## OPG160 – DNA packaging protein OPG160, Vaccinia virus

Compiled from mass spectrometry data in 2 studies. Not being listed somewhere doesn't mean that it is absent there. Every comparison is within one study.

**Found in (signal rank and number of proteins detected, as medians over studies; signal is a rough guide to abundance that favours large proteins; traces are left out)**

* HFFF-TERT fibroblasts (Homo sapiens with Vaccinia virus)	#2000 of 7200 (1 study)

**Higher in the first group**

* vaccinia virus 18 h vs 18 h mock — human HFFF-TERT fibroblasts — 14× (n=3)
* vvDD-IL15 vaccinia virus infection vs mock — human PANC-1 pancreatic carcinoma cells — 6.7× (n=4)
* vvDD-IL2 vaccinia virus infection vs mock — human PANC-1 pancreatic carcinoma cells — 5.1× (n=4)

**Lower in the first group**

* MG132 (from 2 h after infection) vs no MG132, in vaccinia virus infection at 12 h — human HFFF-TERT fibroblasts — 2.3× (n=3)

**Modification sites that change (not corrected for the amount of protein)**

* S259 phosphorylation (P68615): vvDD-IL2 vaccinia virus infection vs mock — human PANC-1 pancreatic carcinoma cells — 1.9× higher (n=4)